Title: POC1A – Uncharacterized protein, Gallus gallus

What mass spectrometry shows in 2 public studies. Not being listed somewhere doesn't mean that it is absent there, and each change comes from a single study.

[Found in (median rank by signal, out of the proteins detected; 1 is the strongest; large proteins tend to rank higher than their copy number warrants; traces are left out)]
chondrogenic micromass culture  no. 3500 of 5900 (1 study)

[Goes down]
chondrogenic micromass cultures from chicken embryonic limb bud chondroprogenitor cells; day 15 vs day 1 of chondrogenic culture: 2.1× (n=3)

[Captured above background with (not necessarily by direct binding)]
pull-downs of centriolar satellites from sucrose gradient fractions of chicken DT40 cells expressing PCM1-GFP; anti-GFP pull-down of PCM1-GFP vs IgG control pull-down: quantified only in anti-GFP PCM1 (n=5)
pull-downs of centriolar satellites from sucrose gradient fractions of chicken STIL knockout DT40 cells expressing PCM1-GFP; anti-GFP pull-down of PCM1-GFP vs IgG control pull-down, in STIL knockout cells: quantified only in anti-GFP PCM1 (n=4)
pull-downs of centriolar satellites from sucrose gradient fractions of chicken CEP152 knockout DT40 cells expressing PCM1-GFP; anti-GFP pull-down of PCM1-GFP vs IgG control pull-down, in CEP152 knockout cells: quantified only in anti-GFP PCM1 (n=3)